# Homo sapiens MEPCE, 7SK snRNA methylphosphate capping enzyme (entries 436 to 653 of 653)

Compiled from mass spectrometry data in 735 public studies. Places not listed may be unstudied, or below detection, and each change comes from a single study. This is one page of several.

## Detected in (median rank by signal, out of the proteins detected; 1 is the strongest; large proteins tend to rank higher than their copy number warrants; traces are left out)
  NT2-D1 cells [rank 3500 of 5000 (1 study)]
  astrocytes (Homo sapiens with Human immunodeficiency virus 1 with Severe acute respiratory syndrome coronavirus 2) [rank 3700 of 5600 (1 study)]
  luminal progenitor cells [rank 3800 of 5800 (1 study)]
  lung tumor [rank 4100 of 6800 (2 studies, 3800 to 4400)]
  mammary xenograft tumor (Homo sapiens with Mus musculus) [rank 4500 of 8100 (1 study)]
  retinal pigment epithelium [rank 4200 of 7100 (1 study)]
  differentiated neural progenitor cells [rank 3900 of 5900 (1 study)]
  iPSC-derived astrocytes [rank 4200 of 6900 (3 studies, 4200 to 4300)]
  pleura [rank 3800 of 5500 (1 study)]
  umbilical vein endothelial cells [rank 3900 of 5900 (2 studies, 3600 to 4200)]
  liver metastasis [rank 4300 of 7000 (1 study)]
  astrocytes (Homo sapiens with Severe acute respiratory syndrome coronavirus 2) [rank 3800 of 5600 (1 study)]
  astrocytes [rank 3900 of 5600 (1 study)]
  colon goblet cells [rank 4300 of 6800 (1 study)]
  organotypic epidermis [rank 4200 of 6700 (1 study)]
  liver spheroids [rank 4000 of 5900 (1 study)]
  SKOV3-IP1 cells [rank 4100 of 6300 (1 study)]
  esophagus [rank 4100 of 6000 (1 study)]
  enteroids [rank 4400 of 6300 (1 study)]
  iPSC-derived endothelial cells [rank 4700 of 6700 (1 study)]
  iPSC-derived astrocytes (Homo sapiens with JC polyomavirus) [rank 5100 of 7600 (1 study)]
  head and neck squamous cell carcinoma tumor [rank 6200 of 9200 (1 study)]

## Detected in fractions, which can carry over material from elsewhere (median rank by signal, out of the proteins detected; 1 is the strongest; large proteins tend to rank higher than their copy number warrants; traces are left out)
  HEK293 cells, polysome fractions 11-20 [rank 330 of 2300 (1 study)]
  Jurkat cells, extracellular vesicles [rank 640 of 3600 (1 study)]
  fibroblasts, nucleus (Homo sapiens with Murine respirovirus) [rank 1100 of 6600 (1 study)]
  fibroblasts, nucleus [rank 1100 of 6600 (1 study)]
  HEK293 cells, polysome fractions 9-10 [rank 760 of 2900 (1 study)]
  LS1034 cells, culture medium [rank 1200 of 5700 (1 study)]
  HEK293F cells, nucleus [rank 1300 of 5100 (1 study)]
  foreskin fibroblasts, nucleus [rank 1300 of 4500 (1 study)]
  engineered vascular tissue, ECM-enriched extract (guanidine) [rank 1700 of 7800 (1 study)]

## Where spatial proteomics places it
  nucleus [U2OS cells, NCI-H1568 cells, NCI-H1975 cells, Flp-In 293 cells, CFBE41o- cells]
  nucleosol [HCC827 cells, MCF7 cells, NCI-H322 cells]

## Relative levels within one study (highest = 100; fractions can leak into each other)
  NB4 cells 100, Kasumi-1 cells 87, OCI-AML3 cells 80, UT-7 cells 77, down to SET-2 cells 16
  SK-MEL-3 cells 100, A375 cells 97, SH-4 cells 80, RPMI-7951 cells 64, down to SK-MEL-1 cells 48
  PH5CH hepatocytes 100, HuH-1 cells 92, Hep3B cells 76, PLC/PRF/5 cells 62, down to SNU-387 cells 35
  K562 cells 100, MCF7 cells 85, NCI-H1975 cells 83, BLM cells 75, down to LPS141 cells 38
  Panc 10.05 cells 100, AsPC-1 cells 77, PANC-1 cells 70, HPAC cells 62, down to SW1990 cells 30
  PH5CH cells 100, HuH-1 cells 93, PH5CH-LTm cells 83, Hep3B cells 77, down to SNU-387 cells 35
  GIN31 cells 100
  CaOV3 cells 100, OVSAHO cells 95, NIH:OVCAR-3 cells 72, ES-2 cells 64, down to SK-OV-3 cells 25

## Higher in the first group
  laser-microdissected epithelial cells from human fallopian tube lesions and high-grade serous carcinoma; invasive carcinoma vs FOXJ1-negative epithelium: 1.6x (n=6)
  crude chromatin fraction of human HEK293 cells; heat shock vs control: 2.1x (n=3)
  crude chromatin fraction of human HEK293 cells; heat shock followed by recovery vs control: 1.9x (n=3)
  human HEK293 wild-type cells; hypoxia (1% O2, 1 week) vs normoxia (21% O2): 1.7x (n=3)
  human HT-29 colorectal adenocarcinoma cells; 50 µM mitragynine (24 h) vs DMSO vehicle: 1.7x (n=5)
  H9 human embryonic stem cells differentiating into induced neurons by NGN2 induction; day 1 vs day 0 of neuronal differentiation: 1.4x (n=2)
  H9 human embryonic stem cells differentiating into induced neurons by NGN2 induction; day 2 vs day 0 of neuronal differentiation: 1.5x (n=2)
  H9 human embryonic stem cells differentiating into induced neurons by NGN2 induction; day 4 vs day 0 of neuronal differentiation: 1.8x (n=2)
  H9 human embryonic stem cells differentiating into induced neurons by NGN2 induction; day 6 vs day 0 of neuronal differentiation: 1.8x (n=2); this study has 3 more such comparisons
  human induced pluripotent stem cells 201B7 vs human dermal fibroblasts HDF1388 in culture; iPSC 201B7 vs parental dermal fibroblasts: 3.2x (n=3)
  human Ff-I01 iPSCs differentiated into hepatocyte-like cells in 2D culture; day 7 of differentiation vs day 0 iPSCs: 1.8x (n=3)
  human K029A melanoma cells; chronic BRAF-inhibitor resistant vs parental, both DMSO-treated: 1.9x (n=3)
  human K562 cells; 10-fold excess cysteine vs complete medium (24 h): 1.7x (n=4)
  liver tissue from patients with hepatocellular carcinoma; hepatocellular carcinoma tumor vs adjacent non-tumor tissue: 2.7x (n=124)
  formalin-fixed paraffin-embedded liver tissue from patients with hepatocellular carcinoma; lymphocyte-rich hepatocellular carcinoma vs adjacent normal tissue: quantified only in lymphocyte-rich HCC (n=13)
  human LNCaP prostate cancer cells grown as 3D organoids in matrix; bicalutamide-resistant vs parental: 1.7x (n=4)
  human MCF7 breast cancer cells; long-term estrogen-deprived (LTED) vs parental, both serum-starved and unstimulated: 1.6x (n=3)

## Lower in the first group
  human ASC/TERT1 adipose-derived mesenchymal stem cells carrying an empty vector; osteogenic induction for 14 days vs growth medium (day 0), mock control cells: 2.1x (n=3)
  human ASC/TERT1 adipose-derived mesenchymal stem cells carrying a control shRNA vector; osteogenic induction for 14 days vs growth medium (day 0), control shRNA cells: 1.9x (n=3)
  primary B cells isolated from human peripheral blood and cultured; EBV infection (14 days) vs uninfected: 1.3x (n=3)
  human clear cell renal cell carcinoma (ccRCC) cell line cells; STBD1 siRNA knockdown vs control siRNA: 1.5x (n=3)
  10-week cortical organoids differentiated from human induced pluripotent stem cells vs human induced pluripotent stem cells (UCLiOO017-A-1 line); cortical organoids (IDMA medium) vs undifferentiated iPSCs: 3.2x (n=3)
  10-week cortical organoids differentiated from human induced pluripotent stem cells vs human induced pluripotent stem cells (UCLiOO017-A-1 line); cortical organoids (BrainPhys medium) vs undifferentiated iPSCs: 4.1x (n=3)
  patient-derived GNS166 glioma stem cells cultured as adherent neural stem cell cultures; 5 µM FRB44 vs untreated: 2.1x (n=4)
  patient-derived GNS166 glioma stem cells cultured as adherent neural stem cell cultures; 5 µM FRB56 vs untreated: 2.1x (n=4)
  human HCC827 lung adenocarcinoma cells; gefitinib-resistant HCC827/GR vs parental HCC827: 1.7x (n=3)
  human HEK293 cells; MRPS31 knockout vs wild type: 1.6x (n=4)
  human HEK293 Flp-In T-REx cells; ATP5MG-tFT expression vs no fusion protein: quantified only in no fusion (n=4)
  human HEK293T cells; cysteine-free medium vs complete medium (24 h): 1.8x (n=4)
  human HEK293T cells; MG132 vs DMSO in complete medium: 1.7x (n=4)
  human HEK293T cells; MG132 vs DMSO in cysteine-free medium: 1.9x (n=4)
  human HEK293T cells; MLN4924 vs DMSO in cysteine-free medium: 1.5x (n=4)
  human HL-60 clone 15 cells; sodium butyrate (0.5 mM, 5 days) vs undifferentiated: 1.6x (n=4)
  human HL-60 clone 15 cells; sodium butyrate plus IL-5 (5 days) vs undifferentiated: 1.6x (n=4)
  human hTERT RPE-1 retinal pigment epithelial cells; ionizing radiation-induced senescence vs proliferating cells: 2.5x (n=4)
  NP-40-soluble fraction of human IMR90 lung fibroblasts; replicative senescent vs proliferative, both ATP-supplemented: 1.5x (n=4)
  induced hepatocytes differentiated from human iPSCs in culture vs human induced pluripotent stem cells; induced hepatocytes vs iPSCs, both control: 1.7x (n=5)
  human induced pluripotent stem cells differentiated into keratinocytes in culture; day 17 of differentiation vs day 0: 1.6x (n=5)
  human KOLF2.1J iPSCs differentiated into neurons in culture; day 3 of neuronal differentiation vs undifferentiated iPSCs: 1.8x (n=5)
  human KOLF2.1J iPSCs differentiated into neurons in culture; day 10 of neuronal differentiation vs undifferentiated iPSCs: 2.6x (n=5)
  human KOLF2.1J iPSCs differentiated into neurons in culture; day 14 of neuronal differentiation vs undifferentiated iPSCs: 4x (n=5)
  human KOLF2.1J iPSCs differentiated into neurons in culture; day 21 of neuronal differentiation vs undifferentiated iPSCs: 3.8x (n=5)
  human KOLF2.1J iPSCs differentiated into neurons in culture; day 28 of neuronal differentiation vs undifferentiated iPSCs: 2.5x (n=5)
  human NGN3-inducible iPSC-derived neurons (NGN3m line) differentiated in culture; day 5 vs day 0 of doxycycline-induced NGN3 differentiation: 1.8x (n=3)
  human Ff-I01 iPSCs differentiated into hepatocyte-like cells in 2D culture; day 17 of differentiation vs day 0 iPSCs: 2.3x (n=2)
  human Ff-I01 iPSCs differentiated into hepatocyte-like cells in 2D culture; day 21 of differentiation vs day 0 iPSCs: 1.8x (n=3)
  lysosomes isolated by Lyso-IP from human K562 CRISPRi cells (total lysosomal extract); ATP6V1E1 knockdown vs non-targeting control: 1.9x (n=3)
  human MDA-MB-231 breast cancer cells; palbociclib (7 days) vs DMSO, in serum-containing medium: 1.9x (n=2)
  human MDA-MB-231 breast cancer cells; palbociclib (7 days) vs DMSO, serum-free medium for the last 24 h: 1.8x (n=3)
  human PC3 prostate cancer cells vs human RWPE-1 benign prostate epithelial cells; PC3 prostate cancer cells vs benign RWPE-1 cells, both in MEM: 1.6x (n=3)
  human ReNcell neural stem cells differentiated into neurons; day 8 vs day 0 of neuronal induction, 2D culture: 1.6x (n=2)
  human ReNcell neural stem cells differentiated into neurons; day 18 vs day 0 of neuronal induction, 2D culture: 2.1x (n=2)
  human ReNcell neural stem cells differentiated into neurons; day 8 vs day 0 of neuronal induction, 3D culture: 1.6x (n=2)
  human ReNcell neural stem cells differentiated into neurons; day 18 vs day 0 of neuronal induction, 3D culture: 2.1x (n=2)
  human SH-SY5Y neuroblastoma cells; retinoic acid in 10% FBS for 6 days vs undifferentiated: 1.7x (n=3)
  human SH-SY5Y neuroblastoma cells; retinoic acid in 3% FBS for 6 days vs undifferentiated: 1.7x (n=3)
  human SH-SY5Y neuroblastoma cells; differentiation for 10 days vs undifferentiated, wild type: 1.8x (n=3)
  full-thickness skin biopsies from leg wounds of healthy older adults; 2 days after wounding vs 1 day after wounding: 1.9x (n=14)
  full-thickness skin biopsies from leg wounds of healthy older adults; 7 days after wounding vs 1 day after wounding: 2.1x (n=14)
  human SW620 colorectal adenocarcinoma cells vs human SW480 colorectal adenocarcinoma cells; SW620 vs SW480 cells: 1.7x (n=3)
  XRNAX interphase extracts from KSHV-infected human TREx-BCBL1-RTA cells; lytic reactivation vs latent, both UV-crosslinked: quantified only in latent UV (n=2)

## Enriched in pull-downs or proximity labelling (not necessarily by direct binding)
  anti-HA pull-downs from cultured human cells; NDUFAF5-HA pull-down vs mock: quantified only in NDUFAF5-HA (n=5)
  streptavidin BioID pull-downs from human HEK293 T-REx Flp-In cells; BirA*-METTL16 (N-terminal) pull-down vs NLS-BirA*: 18x (n=3)
  tagged-bait pull-downs from human Flp-In T-REx 293 cells; ADAR1 p110 wild-type bait vs GFP control bait, no interferon: quantified only in p110 WT untreated (n=3)
  tagged-bait pull-downs from human Flp-In T-REx 293 cells; ADAR1 p150 wild-type bait vs GFP control bait, no interferon: quantified only in p150 WT untreated (n=2)
  tagged-bait pull-downs from human Flp-In T-REx 293 cells; ADAR1 p150 EAA mutant bait vs GFP control bait, no interferon: quantified only in p150 EAA untreated (n=3)
  tagged-bait pull-downs from human Flp-In T-REx 293 cells; ADAR1 p110 wild-type bait vs GFP control bait, interferon treated: quantified only in p110 WT IFN (n=3)
  tagged-bait pull-downs from human Flp-In T-REx 293 cells; ADAR1 p150 wild-type bait vs GFP control bait, interferon treated: quantified only in p150 WT IFN (n=3)
  chromatin immunoprecipitates from doxycycline-induced human H9-TCF7L1 embryonic stem cells; anti-FLAG (FLAG-TCF7L1) pull-down vs IgG control: quantified only in FLAG-TCF7L1 (n=3)
  anti-DDX5 immunoprecipitates from human HCT116 cells; DDX5 IP vs IgG IP, SINV-infected: quantified only in SINV DDX5 (n=3)
  anti-GFP pull-downs from human HEK293 cells expressing ZCCHC4-GFP vs anti-GFP pull-downs from human HEK293 cells expressing GFP; ZCCHC4-GFP pull-down vs GFP alone: 7x (n=6)
  pull-downs with recombinant AMP-Rlig1 from lysates of human HEK293 Rlig1-knockout cells vs pull-downs with beads alone from lysates of human HEK293 Rlig1-knockout cells; AMP-Rlig1 pull-down vs bead control, unstressed cells: 7.4x (n=3)
  pull-downs with recombinant AMP-Rlig1 from lysates of human HEK293 Rlig1-knockout cells vs pull-downs with beads alone from lysates of human HEK293 Rlig1-knockout cells; AMP-Rlig1 pull-down vs bead control, menadione-treated cells: 7.8x (n=3)
  pull-downs with recombinant K57A-Rlig1 from lysates of human HEK293 Rlig1-knockout cells vs pull-downs with beads alone from lysates of human HEK293 Rlig1-knockout cells; K57A-Rlig1 pull-down vs bead control, menadione-treated cells: 3.8x (n=3)
  anti-Flag pull-downs from human HEK293 cells stably expressing Flag vector or Flag-GNL3; Flag-GNL3 pull-down vs Flag vector control pull-down: quantified only in Flag-GNL3 (n=3)
  GlcNAz click-chemistry pull-downs from human HEK293T cells; GlcNAz labeling vs no GlcNAz: 6.1x (n=3)
  human HEK293T cells, nucleus proximity-labeling samples; BmTyr with Cu labeling vs untransfected: quantified only in BmTyr Cu (n=3)
  Strep-Tactin pull-downs from human HEK293T cell lysate; H1.2 pull-down vs empty beads: 81x (n=3)
  Strep-tag pull-downs from human HEK293T cell lysate with recombinant H1.2 bait vs Strep-tag pull-downs from human HEK293T cell lysate with no bait protein; H1.2 pull-down vs beads only: 110x (n=3)
  human 293T cells; organic solvent extraction of cross-linked nucleic acid-protein complexes vs total cell lysate: 3.6x (n=3)
  anti-HA pull-downs from human HEK293T cells; full-length HA-NS1 (PR8, S103/I106, G184) pull-down vs untransfected control: 68x (n=4)
  anti-HA pull-downs from human HEK293T cells; full-length HA-NS1 (F103/M106, G184) pull-down vs untransfected control: 5.6x (n=4)
  streptavidin pull-downs of biotinylated proteins from live human HEK293T cells expressing APEX2 constructs; APEX2-lamin A fusion vs free APEX2: 2.3x (n=4)
  BAR pull-downs from human MCF7 cells; ERα BAR vs no-primary-antibody control: 3.7x (n=3)
  RIME pull-downs from human MCF7 cells; anti-ER pull-down vs rabbit IgG, both DMSO-treated: 2.3x (n=4)
  RIME pull-downs from human MCF7 cells; anti-ER pull-down vs rabbit IgG, both Nutlin-treated: 3.4x (n=4)
  anti-telomere-factor ChIP pull-downs of crosslinked chromatin from human U2OS cells; ZBTB48 ChIP vs IgG ChIP: quantified only in ZBTB48 ChIP (n=4)

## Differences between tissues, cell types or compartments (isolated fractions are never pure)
  Homo sapiens cultured cells; nucleus vs cytoplasm in mock-infected cells: 1.9x lower (n=4)
  Homo sapiens; foreskin fibroblasts vs H9 embryonic stem cells: 1.4x lower (n=3)
  Homo sapiens foreskin fibroblasts; nuclear vs cytoplasmic fraction, mock-infected: 5.3x higher (n=3)
  Homo sapiens; immortalized HCMEC/D3 cells vs primary HBMVEC: 1.9x higher (n=3)
  Homo sapiens HEK293F cells; nuclear fraction vs cytoplasmic fraction: 3.4x higher (n=4)
  Homo sapiens; HepG2 cells vs PH5CH hepatocytes: 1.9x lower (n=3)
  Homo sapiens; HLE cells vs PH5CH hepatocytes: 2.5x lower (n=3)
  Homo sapiens; HT-29 cells vs iPSCs: 1.7x higher (n=3)
  Homo sapiens; KURAMOCHI vs OVSAHO cells: 2x lower (n=6)
  Homo sapiens; KURAMOCHI vs NIHOVCAR3 cells: 1.6x lower (n=6)
  Homo sapiens; KURAMOCHI vs CAOV3 cells: 2.2x lower (n=6)
  sorted cells of the IDH1-mutant astrocytoma-derived line LGG275 after growth factor withdrawal; CD44-negative GLAST-negative oligodendrocyte-like cells vs CD44-positive GLAST-positive astrocyte-like cells: 1.6x higher (n=3)
  Homo sapiens; liver sinusoidal endothelial cells vs hepatocytes: 5.7x higher (n=3)
  Homo sapiens; PC3 vs 22RV1 cells, both vehicle controls in full medium: 3.1x lower (n=2)
  Homo sapiens; RKO cells vs iPSCs: 1.4x higher (n=3)

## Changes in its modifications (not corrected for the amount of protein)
  K163 acetylation (Q7L2J0): human HAP1 cells; MS-275 (3 µM, 24 h) vs untreated: 1.4x lower (n=3)
  S101 phosphorylation (Q7L2J0): human BL-2 Burkitt lymphoma cells; 30 min anti-IgM stimulation vs unstimulated, both with DMSO solvent: 1.9x lower (n=2)
  S152 phosphorylation (Q7L2J0): human BL-2 Burkitt lymphoma cells; 30 min anti-IgM stimulation vs unstimulated, both with DMSO solvent: 2.3x higher (n=2)
  S152 phosphorylation (Q7L2J0): human BT-474 cells; 10% serum (10 min) vs untreated: 2x higher (n=4)
  S152 phosphorylation (Q7L2J0): human cardiac myocytes (HCM) in culture; 10% serum (10 min) vs untreated: 3.5x higher (n=4)
  S152 phosphorylation (Q7L2J0): human coronary artery endothelial cells in culture; VEGFA (5 min) vs untreated: quantified only in VEGFA 5 min (n=4)
  S152 phosphorylation (Q7L2J0): human coronary artery endothelial cells in culture; VEGFA (15 min) vs untreated: quantified only in VEGFA 15 min (n=4)
  S152 phosphorylation (Q7L2J0): human DLD-1 cells; 10% serum (10 min) vs untreated: 4.3x higher (n=4)
  S152 phosphorylation (Q7L2J0): human HaCaT cells; 10% serum (10 min) vs untreated: 10x higher (n=4)
  S152 phosphorylation (Q7L2J0): human HCT116 cells; Salmonella infection (30 min) vs uninfected: 2.7x higher (n=3)
  S152 phosphorylation (Q7L2J0): human HCT116 cells; Salmonella infection (2 h) vs uninfected: 1.7x higher (n=3)
  S152 phosphorylation (Q7L2J0): human HCT116 cells; Salmonella infection for 2 h vs 30 min: 1.6x lower (n=3)
  S152 phosphorylation (Q7L2J0): human hepatocellular carcinoma cells, phosphopeptide-enriched; glucagon vs vehicle: 6.9x higher (n=4)
  S152 phosphorylation (Q7L2J0): human HepG2 cells; 10% serum (10 min) vs untreated: 2.6x higher (n=4)
  S152 phosphorylation (Q7L2J0): human foreskin fibroblast HFF-1 cells; monkeypox virus infection (12 h) vs mock: 7.9x higher (n=5)
  S152 phosphorylation (Q7L2J0): human MCF-7 breast cancer cells; FGF4 (1 h) vs untreated: 4x higher (n=3)
  S152 phosphorylation (Q7L2J0): human MIA PaCa-2 cells; 10% serum (10 min) vs untreated: 2.5x higher (n=4)
  S152 phosphorylation (Q7L2J0): human ML-1 cells; 10% serum (10 min) vs untreated: 2.8x higher (n=4)
  S152 phosphorylation (Q7L2J0): human OVCAR5 ovarian cancer cells; cisplatin for 24 h vs untreated, V5 control cells: 2.5x higher (n=4)
  S152 phosphorylation (Q7L2J0): human PANC-1 pancreatic carcinoma cells; vvDD-IL2 vaccinia virus infection vs mock: 1.6x higher (n=4)
  S152 phosphorylation (Q7L2J0): human retinal pigment epithelial cells; okadaic acid vs untreated: 1.5x higher (n=3)
  S152 phosphorylation (Q7L2J0): human RPE-1 retinal pigment epithelial cells; DYRK1A(WT)-SFB overexpression vs parental: 2.8x lower (n=4)
  S152 phosphorylation (Q7L2J0): human RPE-1 retinal pigment epithelial cells; kinase-dead DYRK1A(K188R)-SFB vs wild-type DYRK1A-SFB overexpression: 3.5x higher (n=4)
  S152 phosphorylation (Q7L2J0): human SH-SY5Y neuroblastoma cells, serum-starved for 4 h; insulin (10 nM, 15 min) vs unstimulated: 6.7x higher (n=5)
  S152 phosphorylation (Q7L2J0): human SH-SY5Y neuroblastoma cells, serum-starved for 4 h; IGF-1 (10 nM, 15 min) vs unstimulated: 6.3x higher (n=6)
  S152 phosphorylation (Q7L2J0): human SH-SY5Y neuroblastoma cells, serum-starved for 4 h; 1Ins analog (10 nM, 15 min) vs unstimulated: 7.1x higher (n=6)
  S152 phosphorylation (Q7L2J0): human skin-derived mast cells cultured from skin; SCF (8 min) vs untreated: 6.7x higher (n=3)
  S152 phosphorylation (Q7L2J0): human skin-derived mast cells cultured from skin; SCF (30 min) vs untreated: 7.8x higher (n=3)
  S152 phosphorylation (Q7L2J0): human skin-derived mast cells cultured from foreskin tissue; SCF (8 min) vs untreated: 6.7x higher (n=3)
  S152 phosphorylation (Q7L2J0): human skin-derived mast cells cultured from foreskin tissue; SCF (30 min) vs untreated: 7.8x higher (n=3)
  S152 phosphorylation (Q7L2J0): human SW-480 colorectal adenocarcinoma cells; LB-100 (4 µM, 12 h) vs untreated: 4x higher (n=4)
  S216 phosphorylation (Q7L2J0): human 59M ovarian cancer cells; CT45 siRNA vs control siRNA, untreated: 2x lower (n=4)
  S216 phosphorylation (Q7L2J0): human OE19 oesophageal adenocarcinoma cells; lapatinib (24 h) vs DMSO: 1.7x higher (n=3)
  S216 phosphorylation (Q7L2J0): human OVCAR5 ovarian cancer cells; cisplatin for 24 h vs untreated, V5-CT45 cells: 12x higher (n=4)
  S217 phosphorylation (Q7L2J0): human HMEC-1 microvascular endothelial cells; calcium ionophore-derived EVs (30 min) vs PBS: 1.7x lower (n=3)
  S217 phosphorylation (Q7L2J0): human retinal pigment epithelial cells; USP7 inhibitor (2 h) vs untreated: 1.4x higher (n=3)
  S217 phosphorylation (Q7L2J0): human retinal pigment epithelial cells; okadaic acid vs untreated: 1.6x higher (n=3)
  S217 phosphorylation (Q7L2J0): human RPE1 epithelial cells; DYRK1B-SFB overexpression (doxycycline, 36 h) vs DYRK1B control line: 1.3x lower (n=2)
  S254 phosphorylation (Q7L2J0): human NCI-H358 lung cancer cells; MRTX1257 (24 h) vs DMSO: 1.9x lower (n=4)
  S254 phosphorylation (Q7L2J0): human MIA PaCa-2 pancreatic cancer cells; MRTX1257 (24 h) vs DMSO: 2.2x lower (n=4)
  S254 phosphorylation (Q7L2J0): human OVCAR5 ovarian cancer cells; cisplatin for 24 h vs untreated, V5 control cells: 2x lower (n=4)
  S254 phosphorylation (Q7L2J0): human OVCAR5 ovarian cancer cells; cisplatin for 24 h vs untreated, V5-CT45 cells: 2.5x lower (n=4)
  S254 phosphorylation (Q7L2J0): human PANC-1 pancreatic carcinoma cells; vvDD-IL2 vaccinia virus infection vs mock: 1.3x lower (n=4)
  S254 phosphorylation (Q7L2J0): human retinal pigment epithelial cells; USP7 inhibitor (2 h) vs untreated: 1.8x lower (n=3)
  S254 phosphorylation (Q7L2J0): human retinal pigment epithelial cells; USP7 inhibitor (4 h) vs untreated: 1.8x lower (n=2)
  S254 phosphorylation (Q7L2J0): differentiated human SGBS adipocytes at day 12; 2 µM rosiglitazone vs solvent control: 8x higher (n=4)
  S254 phosphorylation (Q7L2J0): human pluripotent stem cells differentiating into cerebral organoids; 4 days vs 0 min of differentiation: 2.2x lower (n=4)
  S254 phosphorylation (Q7L2J0): human pluripotent stem cells differentiating into cerebral organoids; 8 days vs 0 min of differentiation: 2.5x lower (n=4)
  S254 phosphorylation (Q7L2J0): human U2OS osteosarcoma cells; ionizing irradiation vs untreated, RNA-Bee lysis: 1.6x lower (n=3)
  S330 phosphorylation (Q7L2J0): human 5637 bladder cancer cells; hypoxia and glucose deprivation vs normoxia and glucose-replete: 1.7x higher (n=3)
  S390 phosphorylation (Q7L2J0): human retinal pigment epithelial cells; okadaic acid vs untreated: 1.9x higher (n=3)
  S390 phosphorylation (Q7L2J0): human SW-480 colorectal adenocarcinoma cells; LB-100 (4 µM, 12 h) vs untreated: 2x higher (n=4)
  S60 phosphorylation (Q7L2J0): human foreskin fibroblast HFF-1 cells; monkeypox virus infection (24 h) vs mock: 2.3x higher (n=5)
  S60 phosphorylation (Q7L2J0): human RPE1 epithelial cells; DYRK1B-SFB overexpression (doxycycline, 36 h) vs DYRK1B control line: 1.7x lower (n=2)
  S69 phosphorylation (Q7L2J0): human foreskin fibroblast HFF-1 cells; monkeypox virus infection (24 h) vs mock: 2.3x higher (n=5)
  S69 phosphorylation (Q7L2J0): human OVCAR5 ovarian cancer cells; cisplatin for 24 h vs untreated, V5 control cells: 2.4x higher (n=4)
  S69 phosphorylation (Q7L2J0): human OVCAR5 ovarian cancer cells; cisplatin for 24 h vs untreated, V5-CT45 cells: 3.6x higher (n=4)
  T213 phosphorylation (Q7L2J0): human 59M ovarian cancer cells; CT45 siRNA vs control siRNA, untreated: 1.9x lower (n=4)
  T213 phosphorylation (Q7L2J0): human 59M ovarian cancer cells; CT45 siRNA vs control siRNA, carboplatin: 1.9x lower (n=4)
  T213 phosphorylation (Q7L2J0): human Jurkat T cells; activation for 6 h vs unstimulated: 1.8x lower (n=3)
  T213 phosphorylation (Q7L2J0): human Jurkat T cells; activation for 18 h vs unstimulated: 1.6x lower (n=3)
  T213 phosphorylation (Q7L2J0): human liver cancer cells; PIM3 overexpression vs control: 1.6x lower (n=3)
  T213 phosphorylation (Q7L2J0): human OE19 oesophageal adenocarcinoma cells; lapatinib (24 h) vs DMSO: 1.7x higher (n=3)
  T213 phosphorylation (Q7L2J0): human OVCAR5 ovarian cancer cells; cisplatin for 24 h vs untreated, V5 control cells: 1.9x higher (n=4)
  T213 phosphorylation (Q7L2J0): human OVCAR5 ovarian cancer cells; cisplatin for 24 h vs untreated, V5-CT45 cells: 2.1x higher (n=4)
  T213 phosphorylation (Q7L2J0): human retinal pigment epithelial cells; USP7 inhibitor (2 h) vs untreated: 1.5x higher (n=3)
  T213 phosphorylation (Q7L2J0): human retinal pigment epithelial cells; okadaic acid vs untreated: 1.6x higher (n=3)
  T213 phosphorylation (Q7L2J0): human skin-derived mast cells cultured from skin; SCF (30 min) vs untreated: 1.8x lower (n=3)
  T213 phosphorylation (Q7L2J0): human skin-derived mast cells cultured from skin; SCF (8 min) vs untreated: 2.6x lower (n=3)
  T213 phosphorylation (Q7L2J0): human skin-derived mast cells cultured from foreskin tissue; SCF (30 min) vs untreated: 1.8x lower (n=3)
  T213 phosphorylation (Q7L2J0): human pluripotent stem cells differentiating into cerebral organoids; 4 days vs 0 min of differentiation: 2.1x higher (n=4)
  T213 phosphorylation (Q7L2J0): human pluripotent stem cells differentiating into cerebral organoids; 8 days vs 0 min of differentiation: 1.8x higher (n=4)
  T213 phosphorylation (Q7L2J0): human U251 glioblastoma cells; 10 µM L41 (72 h) vs untreated: 1.6x lower (n=4)
  T213 phosphorylation (Q7L2J0): human U251 glioblastoma cells; 10 µM ALGERNON (72 h) vs untreated: 1.8x lower (n=4)
  T291 phosphorylation (Q7L2J0): human MIA PaCa-2 pancreatic cancer cells; MRTX1257 (24 h) vs DMSO: 1.8x higher (n=4)